PGRMC2 – Cytochrome b5 heme-binding domain-containing protein, Gallus gallus

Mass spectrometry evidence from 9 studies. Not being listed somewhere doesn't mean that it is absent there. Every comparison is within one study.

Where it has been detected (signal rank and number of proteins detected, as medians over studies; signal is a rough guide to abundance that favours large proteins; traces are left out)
DT40 cells: rank 920 of 5100 (2 studies, 800 to 1000)
chondrogenic micromass culture: rank 1000 of 5900 (1 study)
brain: rank 1100 of 6300 (1 study)
liver: rank 970 of 3300 (2 studies, 610 to 1300)
midbrain: rank 2100 of 5800 (1 study)
bursa of Fabricius (Gallus gallus with Reticuloendotheliosis virus): rank 3400 of 5600 (1 study)

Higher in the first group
day 15 vs day 1 of chondrogenic culture, in chondrogenic micromass cultures from chicken embryonic limb bud chondroprogenitor cells: 1.5-fold (n=3)

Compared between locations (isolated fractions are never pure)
migrasomes (collagen) vs cell body, in Gallus gallus embryo cells: 2.9-fold higher (n=3)